# Homo sapiens SRD5A2 – 3-oxo-5-alpha-steroid 4-dehydrogenase 2

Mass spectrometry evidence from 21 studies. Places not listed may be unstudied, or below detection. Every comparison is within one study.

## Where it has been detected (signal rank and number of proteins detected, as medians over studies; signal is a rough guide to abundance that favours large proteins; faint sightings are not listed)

anterior lens capsule; rank 250 of 5500 (1 study)
liver spheroids; rank 2000 of 5900 (1 study)
hepatocytes; rank 1900 of 4300 (6 studies, 1600 to 3600)
liver; rank 2300 of 5000 (12 studies, middle half 1800 to 3000)
primary hepatocytes; rank 3200 of 5400 (2 studies, 2400 to 3900)

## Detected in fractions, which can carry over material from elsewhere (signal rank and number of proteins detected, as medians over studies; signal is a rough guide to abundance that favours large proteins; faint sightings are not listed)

liver, microsomes; rank 1100 of 3800 (1 study)

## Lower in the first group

hepatocellular carcinoma tumor vs adjacent non-tumor tissue — liver tissue from patients with hepatocellular carcinoma — 7.6× (n=124)
hepatocellular carcinoma tumor vs adjacent non-tumorous liver — immune cell-depleted cell pellets (tumor, hepatocyte and stromal cells) from liver tissue of patients with hepatocellular carcinoma — 2.8× (n=29)
autoimmune hepatitis vs metabolic dysfunction-associated steatotic liver disease — liver tissue of adults — 1.7× (n=15)